**I79_022396, Thyroid receptor-interacting protein 11, Cricetulus griseus**

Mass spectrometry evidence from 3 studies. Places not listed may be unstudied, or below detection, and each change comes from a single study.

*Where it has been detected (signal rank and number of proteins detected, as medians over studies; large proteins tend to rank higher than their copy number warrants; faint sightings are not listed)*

- CHO-K1GS cells  rank 460 of 4700 (1 study)
- CHO-K1 cells  rank 2200 of 5000 (2 studies, 2000 to 2400)

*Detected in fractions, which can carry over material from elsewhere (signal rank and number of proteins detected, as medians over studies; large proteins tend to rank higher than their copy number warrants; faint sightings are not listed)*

- CHO cells, subcellular fractions pooled  rank 1200 of 4600 (1 study)